ALDH10A9 (Aminoaldehyde dehydrogenase ALDH10A9, peroxisomal) in Arabidopsis thaliana

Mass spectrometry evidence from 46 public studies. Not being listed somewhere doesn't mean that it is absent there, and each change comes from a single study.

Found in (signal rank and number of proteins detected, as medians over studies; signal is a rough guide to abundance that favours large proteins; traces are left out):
cell suspension culture: rank 290 of 4800 (1 study)
cultured cells: rank 680 of 3500 (3 studies, 510 to 2800)
root: rank 910 of 4800 (7 studies, 400 to 3300)
leaf epidermis (Arabidopsis thaliana with Fusarium graminearum): rank 1000 of 3600 (1 study)
leaf epidermis: rank 1100 of 3700 (1 study)
whole plant: rank 1300 of 4600 (5 studies, 880 to 4400)
seedling: rank 1500 of 4700 (13 studies, middle half 1200 to 1600)
seed: rank 2100 of 7800 (1 study)
shoot: rank 1700 of 4400 (5 studies, 1300 to 3000)
seedling (Arabidopsis thaliana with Actinacidiphila bryophytorum): rank 1200 of 2400 (1 study)
seedling (Arabidopsis thaliana with Actinacidiphila cocklensis): rank 1300 of 2400 (1 study)
mature pollen: rank 1700 of 3700 (1 study)
leaf: rank 1800 of 3100 (8 studies, middle half 1700 to 2100)
rosette: rank 2000 of 3800 (3 studies, 990 to 2300)

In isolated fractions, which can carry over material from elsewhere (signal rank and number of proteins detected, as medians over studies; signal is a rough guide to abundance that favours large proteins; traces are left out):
cell suspension culture, soluble fraction: rank 130 of 6000 (1 study)
hypocotyl, cytosol: rank 380 of 2900 (1 study)

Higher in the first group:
var1-1 mutant vs wild type, under cold stress at 12 °C — whole Arabidopsis thaliana plants — 2.1× (n=3)
light-grown vs dark-grown — Arabidopsis thaliana cell suspension cultures — 1.6× (n=4)
carbon starvation vs control with carbon, in atg7 knockout — Arabidopsis thaliana plants — 1.5× (n=4)
carbon starvation vs control with carbon, in atg8 nine-gene mutant — Arabidopsis thaliana plants — 1.5× (n=4)

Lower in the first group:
phosphate vs phosphate-starved — Arabidopsis thaliana suspension cell cultures — 1.5× (n=4)

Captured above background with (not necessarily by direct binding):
MTF BirA mitochondrial pull-down vs wild-type control pull-down — streptavidin pull-downs of mitochondria from Arabidopsis thaliana root cell cultures — 2.1× (n=3)
mRACE pull-down of MTF-labelled mitochondria vs wild-type negative control, root cultures — mRACE affinity purifications from Arabidopsis thaliana root cultures — 2.1× (n=3)
mRACE pull-down of MTF-labelled mitochondria vs wild-type negative control, seedlings — mRACE affinity purifications from seedlings of Arabidopsis thaliana — 3.9× (n=4)